Title: get3 (ATPase get3) in Schizosaccharomyces pombe

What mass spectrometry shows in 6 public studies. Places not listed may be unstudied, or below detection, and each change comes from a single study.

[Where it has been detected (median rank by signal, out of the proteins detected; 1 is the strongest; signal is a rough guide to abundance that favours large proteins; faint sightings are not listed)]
• cultured cells: rank 510 of 1800 (4 studies, 340 to 590)

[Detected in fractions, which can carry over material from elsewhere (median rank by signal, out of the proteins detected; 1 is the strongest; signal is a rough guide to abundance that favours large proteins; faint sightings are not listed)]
• cultured cells, culture medium: rank 380 of 2800 (1 study)

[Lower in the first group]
• Schizosaccharomyces pombe whole-cell lysates | phosphate-free medium for 12 h vs before starvation | 1.4×
• Schizosaccharomyces pombe whole-cell lysates | phosphate-free medium for 24 h vs before starvation | 1.7×